Title: Tc00.1047053503405.10 (Glutamine synthetase, putative) in Trypanosoma cruzi

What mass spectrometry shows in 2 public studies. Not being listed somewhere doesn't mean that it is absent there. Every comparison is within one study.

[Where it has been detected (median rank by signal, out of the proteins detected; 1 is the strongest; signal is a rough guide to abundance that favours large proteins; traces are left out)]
cultured cells | rank 380 of 1900 (1 study)
cultured cells | rank 520 of 1900 (1 study)
trypomastigotes | rank 1600 of 3400 (1 study)
epimastigotes | rank 4100 of 7500 (1 study)